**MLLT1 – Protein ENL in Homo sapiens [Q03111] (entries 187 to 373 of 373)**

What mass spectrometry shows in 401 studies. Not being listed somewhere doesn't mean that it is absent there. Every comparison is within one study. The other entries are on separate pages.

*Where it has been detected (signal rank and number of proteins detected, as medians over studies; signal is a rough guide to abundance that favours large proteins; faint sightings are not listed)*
* double-positive cells — no. 3800 of 5800 (1 study)
* PNT1A cells — no. 3700 of 5300 (1 study)
* iPSC-derived microglia — no. 4200 of 6700 (2 studies, 4100 to 4200)
* JeKo-1 cells — no. 3800 of 5500 (1 study)
* astrocytes (Homo sapiens with Human immunodeficiency virus 1 with Severe acute respiratory syndrome coronavirus 2) — no. 3800 of 5600 (1 study)
* T24 cells — no. 3900 of 5700 (3 studies, 1000 to 5600)
* OV231 cells — no. 4400 of 7200 (1 study)
* leukemic stem/progenitor cells — no. 4600 of 7800 (1 study)
* pluripotent stem cells — no. 3900 of 5600 (1 study)
* peripheral blood leukemia cells — no. 3900 of 5800 (1 study)
* fibroblasts (Homo sapiens with human cytomegalovirus) — no. 4200 of 6600 (1 study)
* astrocytes (Homo sapiens with Severe acute respiratory syndrome coronavirus 2) — no. 3900 of 5600 (1 study)
* SEM cells — no. 4700 of 8100 (1 study)
* HaCaT cells (Homo sapiens with Human alphaherpesvirus 1) — no. 3900 of 5800 (1 study)
* SW480 cells — no. 4600 of 7900 (5 studies, 3400 to 5500)
* LS180 cells — no. 5400 of 11000 (1 study)
* HT-29 cells — no. 4800 of 8300 (4 studies, 3600 to 6300)
* NB4 cells — no. 4000 of 6000 (1 study)
* neural stem cells — no. 4800 of 8400 (2 studies, 3300 to 6200)
* K029A cells — no. 4200 of 6600 (1 study)
* iPSC-derived neural cells — no. 4800 of 8300 (1 study)
* KM12C cells — no. 4300 of 6800 (1 study)
* HT-1080 cells — no. 4900 of 8500 (2 studies, 4500 to 5200)
* brain endothelial cells — no. 4900 of 8500 (1 study)
* embryonic stem cells — no. 4700 of 8100 (4 studies, 4000 to 5000)
* hepatic stellate cells — no. 4200 of 6400 (1 study)
* KG-1 cells — no. 4100 of 6000 (1 study)
* U1 cells (Homo sapiens with Human immunodeficiency virus 1) — no. 4200 of 6400 (1 study)
* MEL202 R625G-DEG cells — no. 4700 of 7900 (1 study)
* mobilized peripheral blood CD34+ cells — no. 4800 of 8300 (1 study)
* aortic endothelial cells — no. 4900 of 8600 (1 study)
* A549-ACE2 cells — no. 4200 of 6300 (1 study)
* NALM-6 cells — no. 4800 of 8100 (1 study)
* NCI-H1568 cells — no. 4500 of 7200 (1 study)
* kidney endothelial cells — no. 4900 of 8500 (1 study)
* valve interstitial cells — no. 4700 of 7600 (1 study)
* induced neurons — no. 4700 of 7600 (3 studies, 3700 to 5500)
* hTERT RPE-1 cells — no. 4700 of 7800 (2 studies, 4400 to 5000)
* KBM-7 cells — no. 4700 of 7500 (1 study)
* trophectoderm-like cells — no. 5000 of 8600 (1 study)
* A549-ACE2 cells (Homo sapiens with Severe acute respiratory syndrome coronavirus 2) — no. 4300 of 6300 (1 study)
* osteosarcoma cells — no. 4600 of 7100 (1 study)
* MCF10A cells — no. 4600 of 7300 (4 studies, 3200 to 5400)
* Huh7 cells — no. 4700 of 7400 (7 studies, 2900 to 5400)
* iPSC-derived neuronal cells — no. 4800 of 7600 (1 study)
* lung endothelial cells — no. 5100 of 8500 (1 study)
* fibroblasts (Homo sapiens with Human betaherpesvirus 5) — no. 4500 of 6900 (1 study)
* HUVEC — no. 5200 of 8900 (2 studies, 4500 to 5800)
* DLD-1 cells — no. 5300 of 9300 (2 studies)
* giant cell tumor of bone cells — no. 4600 of 7000 (1 study)
* TT cells — no. 5000 of 8100 (1 study)
* CD34+ hematopoietic stem/progenitor cells — no. 4600 of 7000 (1 study)
* renal proximal tubular epithelial cells — no. 4900 of 7500 (1 study)
* kidney tubular epithelial cells — no. 5400 of 9200 (1 study)
* bone marrow mesenchymal stem cells — no. 4700 of 7100 (1 study)
* H441 cells — no. 5000 of 7700 (2 studies, 4800 to 5200)
* KYSE-270 cells — no. 5200 of 8300 (1 study)
* HFFF2 cells (Homo sapiens with Human betaherpesvirus 5) — no. 4700 of 6800 (1 study)
* urothelial cells (Homo sapiens with BK polyomavirus) — no. 4900 of 7500 (1 study)
* MDA-MB-468 cells — no. 5300 of 8800 (2 studies, 4600 to 6100)
* glioblastoma cells — no. 5300 of 8700 (2 studies, 4000 to 6600)
* cultured cancer cells — no. 5200 of 8300 (1 study)
* liver endothelial cells — no. 5300 of 8400 (1 study)
* iPSC-derived astrocytes — no. 4800 of 6900 (2 studies)
* renal proximal tubular epithelial cells (Homo sapiens with BK polyomavirus) — no. 5000 of 7500 (1 study)
* VCaP cells — no. 4900 of 7100 (1 study)
* cerebral organoids — no. 5000 of 7500 (3 studies, 3800 to 5200)
* HMy2.C1R cells — no. 5100 of 7700 (1 study)
* SNU-C5 cells — no. 5200 of 8000 (1 study)
* articular chondrocytes — no. 5000 of 7200 (1 study)
* urothelial cells — no. 5100 of 7500 (1 study)
* OVCAR-3 cells — no. 5500 of 8700 (2 studies, 4900 to 6000)
* foreskin fibroblasts — no. 5600 of 9000 (1 study)
* cardiac endothelial cells — no. 5400 of 8400 (1 study)
* IMR-90 cells — no. 5100 of 7500 (1 study)
* lymphoma cell lines — no. 5700 of 9100 (1 study)
* SNU-C5 cells (Homo sapiens with Escherichia coli) — no. 5700 of 9100 (1 study)
* blood outgrowth endothelial cells — no. 5500 of 8300 (1 study)
* mesenchymal stem cells — no. 5200 of 7500 (1 study)
* cholangiocytes — no. 5200 of 7500 (1 study)
* SU.86.86 cells — no. 5400 of 7900 (1 study)
* iPSC-derived macrophages — no. 6000 of 9100 (1 study)
* SW1463 cells — no. 5800 of 8600 (1 study)
* prefrontal cortex — no. 5900 of 8500 (1 study)
* ovarian tumor — no. 6300 of 8900 (1 study)
* head and neck squamous cell carcinoma tumor — no. 6400 of 9200 (1 study)

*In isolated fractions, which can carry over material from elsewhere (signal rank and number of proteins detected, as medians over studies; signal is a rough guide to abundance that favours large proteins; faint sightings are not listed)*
* Huh7 cells, nucleus — no. 620 of 4200 (1 study)
* HEK293F cells, nucleus — no. 1400 of 5100 (1 study)
* HEK293 cells, chromatin — no. 1300 of 4500 (1 study)
* glioblastoma cells, mitochondria-associated membranes — no. 1800 of 7500 (1 study)

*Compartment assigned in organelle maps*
* nucleus — U2OS cells, NCI-H1568 cells, NCI-H1975 cells, NCI-H2009 cells, NCI-H727 cells, HEK293 cells, iNeurons
* nucleosol — HCC827 cells, MCF7 cells, NCI-H322 cells

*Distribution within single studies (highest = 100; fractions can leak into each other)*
* HCC2157 cells 100, HCC1599 cells 59, MDA-MB-468 cells 56, MDA-MB-453 cells 54, down to SUM185PE cells 40
* UT-7 cells 100, MV4-11 cells 95, EOL-1 cells 90, MM6 cells 88, down to SET-2 cells 30
* SK-MEL-1 cells 100, A375 cells 56, G-361 cells 52, SK-MEL-3 cells 48, down to RPMI-7951 cells 36
* Hep3B cells 100, SNU-182 cells 77, HLF cells 60, SNU-387 cells 53, down to PLC/PRF/5 cells 32
* MIA PaCa-2 cells 100, PANC-1 cells 57, SW1990 cells 44, Panc 10.05 cells 43, down to AsPC-1 cells 12
* Hep3B cells 100, SNU-182 cells 76, HLF cells 60, SNU-387 cells 53, down to PLC/PRF/5 cells 32
* fractions of neural stem cells: nucleus 100, whole 26, cytosol 12

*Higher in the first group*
* heat shock vs control [crude chromatin fraction of human HEK293 cells]: 2.4x (n=3)
* heat shock followed by recovery vs control [crude chromatin fraction of human HEK293 cells]: 2.2x (n=3)
* chronic heat stress 39 °C for 1 day vs 37 °C, wild type [human HEK293T cells]: 1.8x (n=3)
* HCMV infection (48 h) vs mock, in wild-type cells [human HFF-1 foreskin fibroblasts]: 2x (n=4)
* MG132 (from 2 h after infection) vs no MG132, in vaccinia virus infection at 12 h [human HFFF-TERT fibroblasts]: 1.6x (n=3)
* MERS-CoV infection (24 h) vs mock [human Huh7 hepatoma cells]: 1.6x (n=3)
* day 7 of differentiation vs day 0 iPSCs [human Ff-I01 iPSCs differentiated into hepatocyte-like cells in 2D culture]: 1.4x (n=3)
* differentiation day 2 (48 h) vs proliferating myoblasts (day -1) [immortalized human KM155C25 skeletal muscle satellite cells]: 1.4x (n=3)
* differentiation day 3 (72 h) vs proliferating myoblasts (day -1) [immortalized human KM155C25 skeletal muscle satellite cells]: 1.7x (n=3)
* differentiation day 4 (96 h) vs proliferating myoblasts (day -1) [immortalized human KM155C25 skeletal muscle satellite cells]: 1.5x (n=3)
* large cell neuroendocrine carcinoma vs adenocarcinoma [early-stage non-small cell lung cancer tumours]: 1.5x (n=10)

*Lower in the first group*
* 22Rv1 prostate cancer cells vs benign RWPE-1 cells, both in MEM [human 22Rv1 prostate cancer cells vs human RWPE-1 benign prostate epithelial cells]: 1.6x (n=3)
* osteogenic induction for 14 days vs growth medium (day 0), mock control cells [human ASC/TERT1 adipose-derived mesenchymal stem cells carrying an empty vector]: 1.8x (n=3)
* EBV infection (7 days) vs uninfected [primary B cells isolated from human peripheral blood and cultured]: 1.3x (n=3)
* EBV infection (14 days) vs uninfected [primary B cells isolated from human peripheral blood and cultured]: 1.5x (n=3)
* EBV infection (28 days) vs uninfected [primary B cells isolated from human peripheral blood and cultured]: 1.7x (n=3)
* CC-885 (1 µM, 24 h) vs DMSO [human HEK293 cells]: 1.3x (n=3)
* day 8 vs day 0 of neuronal differentiation [H9 human embryonic stem cells differentiating into induced neurons by NGN2 induction]: 2x (n=2)
* day 10 vs day 0 of neuronal differentiation [H9 human embryonic stem cells differentiating into induced neurons by NGN2 induction]: 1.6x (n=2)
* day 12 vs day 0 of neuronal differentiation [H9 human embryonic stem cells differentiating into induced neurons by NGN2 induction]: 1.4x (n=2)
* day 17 of differentiation vs day 0 iPSCs [human Ff-I01 iPSCs differentiated into hepatocyte-like cells in 2D culture]: 2x (n=2)
* heat shock (1 h recovery) vs mock shock [NP-40-soluble proteins of human K562 cells]: 1.3x (n=3)
* compound T (48 h) vs DMSO [human LNCaP cells]: 1.5x (n=3)
* palbociclib (7 days) vs DMSO, in serum-containing medium [human MDA-MB-231 breast cancer cells]: 1.6x (n=2)
* palbociclib (7 days) vs DMSO, serum-free medium for the last 24 h [human MDA-MB-231 breast cancer cells]: 1.5x (n=3)
* wheldone (1 µM, 24 h) vs DMSO [human OV231 ovarian cancer cells]: 1.6x (n=3)
* 5 uM brequinar (24 h) vs DMSO [human PaTu-8902 pancreatic cancer cells]: 1.4x (n=3)
* PC3 prostate cancer cells vs benign RWPE-1 cells, both in MEM [human PC3 prostate cancer cells vs human RWPE-1 benign prostate epithelial cells]: 1.8x (n=3)
* compound T (48 h) vs DMSO [human PC3 cells]: 1.5x (n=3)
* day 18 vs day 0 of neuronal induction, 2D culture [human ReNcell neural stem cells differentiated into neurons]: 1.7x (n=2)
* differentiated vs undifferentiated, wild type [human SH-SY5Y neuroblastoma cells]: 3.2x (n=3)
* FT671 vs DMSO, undifferentiated [human SH-SY5Y neuroblastoma cells]: 1.7x (n=3)
* hypoxia vs normoxia, both at pH 6.4 [human SW1222 colorectal cancer cells]: 1.5x (n=3)
* acidic pH 6.4 vs pH 7.4, both in hypoxia [human SW1222 colorectal cancer cells]: 1.5x (n=3)
* DON vs untreated [human U937 promonocytic cells]: 1.4x (n=3)
* DON plus prostratin vs untreated [human U937 promonocytic cells]: 1.7x (n=3)
* etoposide-resistant WERI-ETOR vs parental WERI-RB1 [human WERI-RB1 retinoblastoma cells]: 1.8x (n=5)
* aging vs control [human WI-38 fibroblast cells]: 1.7x

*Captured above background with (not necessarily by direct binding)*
* BirA*-TLK2 pull-down vs BirA* alone [streptavidin pull-downs of biotinylated proteins from human AD-293 cells transiently expressing BirA* fusions, grown with biotin]: 4.5x (n=9)
* V5-CT45 pull-down vs V5 alone [anti-V5 pull-downs from human COV318 ovarian cancer cells]: quantified only in COV318 V5-CT45 (n=3)
* His-VAPA pull-down vs His-GFP alone [His-tag pull-downs from cultured human cells]: 5.5x (n=4)
* RING1B pull-down vs IgG control, cycling cells [anti-RING1B pull-downs from human fibroblasts vs anti-IgG pull-downs from human fibroblasts]: quantified only in Cycling RING1B (n=3)
* RING1B pull-down vs IgG control, quiescent cells [anti-RING1B pull-downs from human fibroblasts vs anti-IgG pull-downs from human fibroblasts]: quantified only in Quiescent RING1B (n=3)
* BirA*-ARGLU1 pull-down vs BirA* alone, both vehicle-treated [BioID streptavidin pull-downs of BirA*-ARGLU1 from human Flp-In T-REx 293 cells vs streptavidin pull-downs of BirA* control from human Flp-In T-REx 293 cells]: quantified only in ARGLU1 vehicle (n=2)
* ZC3H4-TurboID pull-down vs wild-type control pull-down [streptavidin pull-downs from human HCT116 cells]: 2.6x (n=5)
* BirA-RAD18 vs BirA control, both UV-exposed with biotin [streptavidin pull-downs from human HEK-293 cells expressing AP-ubiquitin and BirA constructs]: 2.6x (n=3)
* AMP-Rlig1 pull-down vs bead control, menadione-treated cells [pull-downs with recombinant AMP-Rlig1 from lysates of human HEK293 Rlig1-knockout cells vs pull-downs with beads alone from lysates of human HEK293 Rlig1-knockout cells]: 19x (n=3)
* H1.2 pull-down vs empty beads [Strep-Tactin pull-downs from human HEK293T cell lysate]: quantified only in H1.2 (n=3)
* organic solvent extraction followed by Ti4+-IMAC capture vs total cell lysate [human 293T cells]: 16x (n=3)
* PSMA4-BirA* pull-down vs BirA* alone [streptavidin pull-downs from human HEK293T (Flp-In T-REx 293) cells with tetracycline-induced expression of the biotin ligase BirA*, grown with biotin]: 2.7x (n=4)
* TurboID-Δ133p53α pull-down vs TurboID alone [streptavidin pull-downs from human U2OS Flp-In T-REx cells expressing TurboID fusions, induced with tetracycline for 24 h]: quantified only in Δ133p53α (n=3)
* TurboID-Δ40p53α pull-down vs TurboID alone [streptavidin pull-downs from human U2OS Flp-In T-REx cells expressing TurboID fusions, induced with tetracycline for 24 h]: quantified only in Δ40p53α (n=3)
* RPA70 pull-down vs IgG control [anti-RPA70 immunoprecipitates from FACS-sorted G1-phase human U-2 OS FUCCI cells vs anti-IgG control immunoprecipitates from FACS-sorted G1-phase human U-2 OS FUCCI cells]: quantified only in RPA70 IP (n=4)
* MCL1 pull-down vs control IgG, in control siRNA cells [immunoprecipitates from human U2OS cells]: quantified only in MCL1 IP, control siRNA (n=3)
* MCL1 pull-down vs control IgG, in HUWE1 siRNA cells [immunoprecipitates from human U2OS cells]: quantified only in MCL1 IP, HUWE1 knockdown (n=3)

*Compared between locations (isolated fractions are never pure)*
* nucleus vs cytosol, resting cells [Homo sapiens CD4+ T cells]: 3x higher (n=3)
* nucleus vs whole cell input [human neural stem cells]: 3.8x higher (n=4)
* nucleus vs cytosol [human neural stem cells]: 7.7x higher (n=4)

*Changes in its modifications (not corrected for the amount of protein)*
* K259 acetylation (Q03111): MS-275 (3 µM, 6 h) vs untreated [human HAP1 cells]: 1.3x lower (n=3)
* K259 acetylation (Q03111): MS-275 (3 µM, 24 h) vs untreated [human HAP1 cells]: 1.3x lower (n=3)
* K298 acetylation (Q03111): MS-275 (3 µM, 24 h) vs untreated [human HAP1 cells]: 2.1x higher (n=3)
* K298 acetylation (Q03111): HDAC2 knockout with catalytically inactive HDAC2 vs wild type [human HAP1 cells]: 1.7x higher (n=3)
* K327 acetylation (Q03111): MS-275 (3 µM, 24 h) vs untreated [human HAP1 cells]: 2.1x higher (n=3)
* K469 acetylation (Q03111): MS-275 (3 µM, 6 h) vs untreated [human HAP1 cells]: 1.3x higher (n=3)
* K469 acetylation (Q03111): MS-275 (3 µM, 24 h) vs untreated [human HAP1 cells]: 1.8x higher (n=3)
* K469 acetylation (Q03111): HDAC3 knockout with catalytically inactive HDAC3 vs wild type [human HAP1 cells]: 1.3x higher (n=3)
* S155 phosphorylation (Q03111): 10% serum (10 min) vs untreated [human HaCaT cells]: 84x higher (n=4)
* S209 phosphorylation (Q03111): Prostetin (250 nM, 1 h) vs DMSO, both stimulated with bFGF [human D425 medulloblastoma cells]: 1.5x higher (n=3)
* S209 phosphorylation (Q03111): vvDD-IL2 vaccinia virus infection vs mock [human PANC-1 pancreatic carcinoma cells]: 1.5x higher (n=4)
* S267 phosphorylation (Q03111): cisplatin for 24 h vs untreated, V5-CT45 cells [human OVCAR5 ovarian cancer cells]: 2.6x lower (n=4)
* S267 phosphorylation (Q03111): USP7 inhibitor (2 h) vs untreated [human retinal pigment epithelial cells]: 1.3x lower (n=3)
* S267 phosphorylation (Q03111): USP7 inhibitor (4 h) vs untreated [human retinal pigment epithelial cells]: 1.5x lower (n=2)
* S267 phosphorylation (Q03111): okadaic acid vs untreated [human retinal pigment epithelial cells]: 1.5x lower (n=3)
* S267 phosphorylation (Q03111): DYRK1B-SFB overexpression (doxycycline, 36 h) vs DYRK1B control line [human RPE1 epithelial cells]: 1.6x lower (n=2)
* S292 phosphorylation (Q03111): hypoxia and glucose deprivation vs normoxia and glucose-replete [human 5637 bladder cancer cells]: 1.8x lower (n=3)
* S292 phosphorylation (Q03111): 30 min anti-IgM stimulation vs unstimulated, both with DMSO solvent [human BL-2 Burkitt lymphoma cells]: 1.4x lower (n=2)
* S292 phosphorylation (Q03111): okadaic acid vs untreated [human retinal pigment epithelial cells]: 1.5x lower (n=3)
* S315 phosphorylation (Q03111): CT45 siRNA vs control siRNA, carboplatin [human 59M ovarian cancer cells]: 3x lower (n=4)
* S315 phosphorylation (Q03111): okadaic acid vs untreated [human retinal pigment epithelial cells]: 1.6x lower (n=3)
* S315 phosphorylation (Q03111): DYRK1B-SFB overexpression (doxycycline, 36 h) vs DYRK1B control line [human RPE1 epithelial cells]: 1.5x lower (n=2)
* S359 phosphorylation (Q03111): cisplatin for 24 h vs untreated, V5-CT45 cells [human OVCAR5 ovarian cancer cells]: 1.7x higher (n=4)
* S361 phosphorylation (Q03111): HBSS starvation (1 h) vs fed DMEM [human A549 cells]: 2.5x lower (n=6)
* S361 phosphorylation (Q03111): cisplatin for 24 h vs untreated, V5-CT45 cells [human OVCAR5 ovarian cancer cells]: 1.6x higher (n=4)
* S475 phosphorylation (Q03111): VEGFA (5 min) vs untreated [human coronary artery endothelial cells in culture]: 98x lower (n=4)
* S475 phosphorylation (Q03111): USP7 inhibitor (2 h) vs untreated [human retinal pigment epithelial cells]: 1.7x lower (n=3)
* S475 phosphorylation (Q03111): USP7 inhibitor (4 h) vs untreated [human retinal pigment epithelial cells]: 2x lower (n=2)
* Y158 phosphorylation (Q03111): 10% serum (10 min) vs untreated [human cardiac myocytes (HCM) in culture]: 9.8x lower (n=4)
* Y158 phosphorylation (Q03111): 10% serum (10 min) vs untreated [human DLD-1 cells]: 7.7x higher (n=4)